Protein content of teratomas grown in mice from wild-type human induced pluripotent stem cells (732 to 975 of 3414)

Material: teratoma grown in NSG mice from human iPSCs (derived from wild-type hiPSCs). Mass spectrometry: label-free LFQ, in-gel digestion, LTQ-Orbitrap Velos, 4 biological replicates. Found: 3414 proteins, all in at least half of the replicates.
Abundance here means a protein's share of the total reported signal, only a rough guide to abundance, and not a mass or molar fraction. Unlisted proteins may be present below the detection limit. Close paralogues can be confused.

732. MTAP, S-methyl-5'-thioadenosine phosphorylase [0.023%]
733. TST, Thiosulfate sulfurtransferase [0.023%, seen in 3 of 4]
734. DPYSL3, Dihydropyrimidinase-related protein 3 [0.023%]
735. RSU1, Ras suppressor protein 1 [0.023%]
736. RALA, Ras-related protein Ral-A [0.022%, seen in 3 of 4]
737. ANXA3, Annexin A3 [0.022%]
738. MAPK1, Mitogen-activated protein kinase 1 [0.022%]
739. VTA1, Vacuolar protein sorting-associated protein VTA1 homolog [0.022%]
740. NUMA1, Nuclear mitotic apparatus protein 1 [0.022%]
741. IER3IP1, Immediate early response 3-interacting protein 1 [0.022%]
742. SEC22B, Vesicle-trafficking protein SEC22b [0.022%]
743. PARP1, Poly [ADP-ribose] polymerase 1 [0.022%]
744. SERPINC1, Antithrombin-III [0.022%]
745. STRAP, Serine-threonine kinase receptor-associated protein [0.022%]
746. LAMC1, Laminin subunit gamma-1 [0.022%]
747. CLIC4, Chloride intracellular channel protein 4 [0.022%]
748. HEBP2, Heme-binding protein 2 [0.022%]
749. PDXK, Pyridoxal kinase [0.022%]
750. LSM6, U6 snRNA-associated Sm-like protein LSm6 [0.022%, seen in 2 of 4]
751. TNC, Tenascin [0.022%]
752. UFM1, Ubiquitin-fold modifier 1 [0.022%]
753. APRT, Adenine phosphoribosyltransferase [0.022%]
754. COPG1, Coatomer subunit gamma-1 [0.022%]
755. GOT1, Aspartate aminotransferase, cytoplasmic [0.022%]
756. CAV1, Caveolin-1 [0.021%, seen in 3 of 4]
757. GCSH, Glycine cleavage system H protein, mitochondrial [0.021%]
758. UQCRQ, Cytochrome b-c1 complex subunit 8 [0.021%, seen in 3 of 4]
759. MOB1A, MOB kinase activator 1A [0.021%]
760. C11orf54, Ester hydrolase C11orf54 [0.021%]
761. UQCRC1, Cytochrome b-c1 complex subunit 1, mitochondrial [0.021%]
762. ARHGDIB, Rho GDP-dissociation inhibitor 2 [0.021%]
763. EIF3G, Eukaryotic translation initiation factor 3 subunit G [0.021%]
764. SEPHS1, Selenide, water dikinase 1 [0.021%]
765. CMPK1, UMP-CMP kinase [0.021%]
766. KHDRBS1, KH domain-containing, RNA-binding, signal transduction-associated protein 1 [0.021%]
767. BCAT1, Branched-chain-amino-acid aminotransferase, cytosolic [0.021%]
768. MCM2, DNA replication licensing factor MCM2 [0.021%]
769. SEPTIN6, Septin-6 [0.021%]
770. IGF2BP3, Insulin-like growth factor 2 mRNA-binding protein 3 [0.021%]
771. IQGAP1, Ras GTPase-activating-like protein IQGAP1 [0.021%]
772. MCM4, DNA replication licensing factor MCM4 [0.021%]
773. RCN2, Reticulocalbin-2 [0.021%]
774. CNP, 2',3'-cyclic-nucleotide 3'-phosphodiesterase [0.021%]
775. ACYP1, Acylphosphatase-1 [0.021%]
776. PFDN2, Prefoldin subunit 2 [0.021%]
777. SUPT4H1, Transcription elongation factor SPT4 [0.021%, seen in 3 of 4]
778. COL1A2, Collagen alpha-2(I) chain [0.021%]
779. SEC23A, Protein transport protein Sec23A [0.02%]
780. PRPF8, Pre-mRNA-processing-splicing factor 8 [0.02%]
781. MBP, Myelin basic protein [0.02%]
782. HYOU1, Hypoxia up-regulated protein 1 [0.02%]
783. SND1, Staphylococcal nuclease domain-containing protein 1 [0.02%]
784. SNX2, Sorting nexin-2 [0.02%]
785. CSRP2, Cysteine and glycine-rich protein 2 [0.02%]
786. CTSB, Cathepsin B [0.02%]
787. PSMD3, 26S proteasome non-ATPase regulatory subunit 3 [0.02%]
788. NDUFA11, NADH dehydrogenase [ubiquinone] 1 alpha subcomplex subunit 11 [0.02%]
789. BZW1, eIF5-mimic protein 2 [0.02%]
790. SOD2, Superoxide dismutase [Mn], mitochondrial [0.02%]
791. ERLIN2, Erlin-2 [0.02%]
792. PLD3, 5'-3' exonuclease PLD3 [0.02%]
793. NPM3, Nucleoplasmin-3 [0.02%, seen in 3 of 4]
794. PITPNB, Phosphatidylinositol transfer protein beta isoform [0.02%]
795. VAPA, Vesicle-associated membrane protein-associated protein A [0.02%]
796. CTNNA1, Catenin alpha-1 [0.02%]
797. CRIP2, Cysteine-rich protein 2 [0.02%]
798. ATXN10, Ataxin-10 [0.02%]
799. PLIN3, Perilipin-3 [0.02%]
800. MCM3, DNA replication licensing factor MCM3 [0.02%]
801. NID2, Nidogen-2 [0.02%]
802. ZMYM4, Zinc finger MYM-type protein 4 [0.02%, seen in 2 of 4]
803. PLPBP, Pyridoxal phosphate homeostasis protein [0.02%]
804. EEF1E1, Eukaryotic translation elongation factor 1 epsilon-1 [0.02%]
805. SNRNP200, U5 small nuclear ribonucleoprotein 200 kDa helicase [0.02%]
806. NIPSNAP1, Protein NipSnap homolog 1 [0.02%]
807. PSMA1, Proteasome subunit alpha type-1 [0.019%]
808. FKBP3, Peptidyl-prolyl cis-trans isomerase FKBP3 [0.019%]
809. PCMT1, Protein-L-isoaspartate(D-aspartate) O-methyltransferase [0.019%]
810. RPRD1B, Regulation of nuclear pre-mRNA domain-containing protein 1B [0.019%]
811. BDH2, Dehydrogenase/reductase SDR family member 6 [0.019%]
812. NEDD8, Ubiquitin-like protein NEDD8 [0.019%]
813. GADD45GIP1, Large ribosomal subunit protein mL64 [0.019%, seen in 3 of 4]
814. PPIL1, Peptidyl-prolyl cis-trans isomerase-like 1 [0.019%, seen in 3 of 4]
815. PSMD7, 26S proteasome non-ATPase regulatory subunit 7 [0.019%]
816. HACD3, Very-long-chain (3R)-3-hydroxyacyl-CoA dehydratase 3 [0.019%]
817. DTYMK, Thymidylate kinase [0.019%]
818. PLOD1, Procollagen-lysine,2-oxoglutarate 5-dioxygenase 1 [0.019%]
819. GNAI3, Guanine nucleotide-binding protein G(i) subunit alpha-3 [0.019%]
820. DCTN3, Dynactin subunit 3 [0.019%, seen in 3 of 4]
821. SCAF4, SR-related and CTD-associated factor 4 [0.019%]
822. RNH1, Ribonuclease inhibitor [0.019%]
823. CRYZ, Quinone oxidoreductase [0.019%]
824. FIS1, Mitochondrial fission 1 protein [0.019%]
825. TTR, Transthyretin [0.019%]
826. GPC6, Glypican-6 [0.019%]
827. EIF5, Eukaryotic translation initiation factor 5 [0.019%]
828. KIF5B, Kinesin-1 heavy chain [0.019%]
829. RPL32, Large ribosomal subunit protein eL32 [0.019%]
830. GNPDA1, Glucosamine-6-phosphate deaminase 1 [0.019%]
831. BLVRA, Biliverdin reductase A [0.019%]
832. SSRP1, FACT complex subunit SSRP1 [0.019%]
833. PGM1, Phosphoglucomutase-1 [0.019%]
834. MEST, Mesoderm-specific transcript homolog protein [0.019%]
835. BSG, Basigin [0.019%]
836. SF3B1, Splicing factor 3B subunit 1 [0.019%]
837. MAT2B, Methionine adenosyltransferase 2 subunit beta [0.018%]
838. CHCHD3, MICOS complex subunit MIC19 [0.018%]
839. HSPH1, Heat shock protein 105 kDa [0.018%]
840. CRKL, Crk-like protein [0.018%]
841. RTCB, RNA-splicing ligase RtcB homolog [0.018%]
842. SEC13, Protein SEC13 homolog [0.018%]
843. EFTUD2, 116 kDa U5 small nuclear ribonucleoprotein component [0.018%]
844. EIF1AX/EIF1AY, Eukaryotic translation initiation factor 1A, X-chromosomal [0.018%]
845. EIF3M, Eukaryotic translation initiation factor 3 subunit M [0.018%]
846. COL1A1, Collagen alpha-1(I) chain [0.018%]
847. AK3, GTP:AMP phosphotransferase AK3, mitochondrial [0.018%]
848. NCALD, Neurocalcin-delta [0.018%]
849. RPL37A, Large ribosomal subunit protein eL43 [0.018%]
850. PYCR1, Pyrroline-5-carboxylate reductase 1, mitochondrial [0.018%]
851. NDUFS5, NADH dehydrogenase [ubiquinone] iron-sulfur protein 5 [0.018%]
852. RAB18, Ras-related protein Rab-18 [0.018%]
853. ACOT7, Cytosolic acyl coenzyme A thioester hydrolase [0.018%]
854. RARS1, Arginine--tRNA ligase, cytoplasmic [0.018%]
855. BZW2, eIF5-mimic protein 1 [0.018%]
856. VBP1, Prefoldin subunit 3 [0.018%]
857. RPA1, Replication protein A 70 kDa DNA-binding subunit [0.018%]
858. DUT, Deoxyuridine 5'-triphosphate nucleotidohydrolase, mitochondrial [0.018%]
859. NUDT3, Diphosphoinositol polyphosphate phosphohydrolase 1 [0.018%]
860. ERP44, Endoplasmic reticulum resident protein 44 [0.018%]
861. TRA2A, Transformer-2 protein homolog alpha [0.018%]
862. SGTA, Small glutamine-rich tetratricopeptide repeat-containing protein alpha [0.018%]
863. PIN1, Peptidyl-prolyl cis-trans isomerase NIMA-interacting 1 [0.018%]
864. NDUFA9, NADH dehydrogenase [ubiquinone] 1 alpha subcomplex subunit 9, mitochondrial [0.018%]
865. DERA, Deoxyribose-phosphate aldolase [0.018%]
866. PFAS, Phosphoribosylformylglycinamidine synthase [0.018%]
867. MTHFD1, C-1-tetrahydrofolate synthase, cytoplasmic [0.018%]
868. DNAJC8, DnaJ homolog subfamily C member 8 [0.018%]
869. TPP1, Tripeptidyl-peptidase 1 [0.018%]
870. LMNB2, Lamin-B2 [0.018%]
871. FARSA, Phenylalanine--tRNA ligase alpha subunit [0.018%]
872. COPS4, COP9 signalosome complex subunit 4 [0.018%]
873. TFG, Protein TFG [0.018%]
874. CAB39, Calcium-binding protein 39 [0.018%]
875. TUBA1C, Tubulin alpha-1C chain [0.018%]
876. TMOD3, Tropomodulin-3 [0.018%]
877. MANF, Mesencephalic astrocyte-derived neurotrophic factor [0.018%, seen in 3 of 4]
878. COPS2, COP9 signalosome complex subunit 2 [0.017%]
879. TPR, Nucleoprotein TPR [0.017%]
880. RTN3, Reticulon-3 [0.017%]
881. FXN, Frataxin, mitochondrial [0.017%]
882. NDUFS3, NADH dehydrogenase [ubiquinone] iron-sulfur protein 3, mitochondrial [0.017%]
883. GALK1, Galactokinase [0.017%]
884. NSFL1C, NSFL1 cofactor p47 [0.017%]
885. COPS8, COP9 signalosome complex subunit 8 [0.017%]
886. CRK, Adapter molecule crk [0.017%]
887. SUPT16H, FACT complex subunit SPT16 [0.017%]
888. XPNPEP1, Xaa-Pro aminopeptidase 1 [0.017%]
889. PRXL2A, Peroxiredoxin-like 2A [0.017%]
890. GLG1, Golgi apparatus protein 1 [0.017%]
891. CCT5, T-complex protein 1 subunit epsilon [0.017%]
892. PRAF2, PRA1 family protein 2 [0.017%]
893. MRPS27, Small ribosomal subunit protein mS27 [0.017%, seen in 2 of 4]
894. DDB1, DNA damage-binding protein 1 [0.017%]
895. RPL3, Large ribosomal subunit protein uL3 [0.017%]
896. CD59, CD59 glycoprotein [0.017%, seen in 3 of 4]
897. CAPN1, Calpain-1 catalytic subunit [0.017%]
898. IMPDH2, Inosine-5'-monophosphate dehydrogenase 2 [0.017%]
899. AGK, Acylglycerol kinase, mitochondrial [0.017%]
900. BCAS2, Pre-mRNA-splicing factor SPF27 [0.017%]
901. PABPN1, Polyadenylate-binding protein 2 [0.017%]
902. OXSR1, Serine/threonine-protein kinase OSR1 [0.017%]
903. DHFR, Dihydrofolate reductase [0.017%]
904. AP2B1, AP-2 complex subunit beta [0.017%]
905. ADSS2, Adenylosuccinate synthetase isozyme 2 [0.017%]
906. MYG1, MYG1 exonuclease [0.017%]
907. LAMB1, Laminin subunit beta-1 [0.017%]
908. PPT1, Palmitoyl-protein thioesterase 1 [0.017%]
909. PSMD8, 26S proteasome non-ATPase regulatory subunit 8 [0.016%]
910. SKIC8, Superkiller complex protein 8 [0.016%]
911. VMA21, Vacuolar ATPase assembly integral membrane protein VMA21 [0.016%, seen in 3 of 4]
912. GPX4, Phospholipid hydroperoxide glutathione peroxidase GPX4 [0.016%]
913. BTF3, Transcription factor BTF3 [0.016%]
914. SUGT1, Protein SGT1 homolog [0.016%]
915. SSB, Lupus La protein [0.016%]
916. CPNE1, Copine-1 [0.016%]
917. DKC1, H/ACA ribonucleoprotein complex subunit DKC1 [0.016%]
918. CDK6, Cyclin-dependent kinase 6 [0.016%]
919. RPL35, Large ribosomal subunit protein uL29 [0.016%]
920. DPYSL5, Dihydropyrimidinase-related protein 5 [0.016%]
921. NRBP1, Nuclear receptor-binding protein [0.016%]
922. LCP1, Plastin-2 [0.016%]
923. DNAJC9, DnaJ homolog subfamily C member 9 [0.016%]
924. RTN4, Reticulon-4 [0.016%]
925. DRG1, Developmentally-regulated GTP-binding protein 1 [0.016%]
926. DES, Desmin [0.016%]
927. DCTPP1, dCTP pyrophosphatase 1 [0.016%]
928. SHMT2, Serine hydroxymethyltransferase, mitochondrial [0.016%]
929. LYPLA1, Acyl-protein thioesterase 1 [0.016%]
930. SLC25A13, Electrogenic aspartate/glutamate antiporter SLC25A13, mitochondrial [0.016%]
931. ALYREF, THO complex subunit 4 [0.016%]
932. NDUFB10, NADH dehydrogenase [ubiquinone] 1 beta subcomplex subunit 10 [0.016%]
933. NDUFA10, NADH dehydrogenase [ubiquinone] 1 alpha subcomplex subunit 10, mitochondrial [0.016%]
934. PDHA1, Pyruvate dehydrogenase E1 component subunit alpha, somatic form, mitochondrial [0.016%]
935. ACY1, Aminoacylase-1 [0.016%, seen in 3 of 4]
936. SFXN1, Sideroflexin-1 [0.016%, seen in 3 of 4]
937. HBG1, Hemoglobin subunit gamma-1 [0.016%, seen in 3 of 4]
938. HNRNPUL1, Heterogeneous nuclear ribonucleoprotein U-like protein 1 [0.016%]
939. ATP2A2, Sarcoplasmic/endoplasmic reticulum calcium ATPase 2 [0.016%]
940. MRPL14, Large ribosomal subunit protein uL14m [0.016%]
941. CDK1, Cyclin-dependent kinase 1 [0.016%]
942. FARSB, Phenylalanine--tRNA ligase beta subunit [0.016%]
943. VPS26A, Vacuolar protein sorting-associated protein 26A [0.016%]
944. IARS1, Isoleucine--tRNA ligase, cytoplasmic [0.016%]
945. USP7, Ubiquitin carboxyl-terminal hydrolase 7 [0.016%]
946. CPSF6, Cleavage and polyadenylation specificity factor subunit 6 [0.016%]
947. ECH1, Delta(3,5)-Delta(2,4)-dienoyl-CoA isomerase, mitochondrial [0.016%]
948. PRKCSH, Glucosidase 2 subunit beta [0.016%]
949. SNRPC, U1 small nuclear ribonucleoprotein C [0.016%, seen in 3 of 4]
950. HEBP1, Heme-binding protein 1 [0.016%]
951. DNAJB11, DnaJ homolog subfamily B member 11 [0.016%]
952. ERGIC1, Endoplasmic reticulum-Golgi intermediate compartment protein 1 [0.016%]
953. NUDT5, ADP-sugar pyrophosphatase [0.016%]
954. AAMDC, Mth938 domain-containing protein [0.016%]
955. CTBP2, C-terminal-binding protein 2 [0.016%]
956. PSMD2, 26S proteasome non-ATPase regulatory subunit 2 [0.016%]
957. U2AF2, Splicing factor U2AF 65 kDa subunit [0.015%]
958. GARS1, Glycine--tRNA ligase [0.015%]
959. ANXA4, Annexin A4 [0.015%]
960. LGALS3, Galectin-3 [0.015%]
961. CRYGC, Gamma-crystallin C [0.015%]
962. BLMH, Bleomycin hydrolase [0.015%]
963. NRAS, GTPase NRas [0.015%]
964. SLC3A2, Amino acid transporter heavy chain SLC3A2 [0.015%]
965. NPC2, NPC intracellular cholesterol transporter 2 [0.015%, seen in 3 of 4]
966. ARPC1A, Actin-related protein 2/3 complex subunit 1A [0.015%]
967. LMAN2, Vesicular integral-membrane protein VIP36 [0.015%]
968. USP14, Ubiquitin carboxyl-terminal hydrolase 14 [0.015%]
969. PRKAR1A, cAMP-dependent protein kinase type I-alpha regulatory subunit [0.015%]
970. PSME2, Proteasome activator complex subunit 2 [0.015%]
971. CAPRIN1, Caprin-1 [0.015%]
972. ATP6V1F, V-type proton ATPase subunit F [0.015%]
973. APMAP, Adipocyte plasma membrane-associated protein [0.015%]
974. SLC25A3, Solute carrier family 25 member 3 [0.015%]
975. GSR, Glutathione reductase, mitochondrial [0.015%]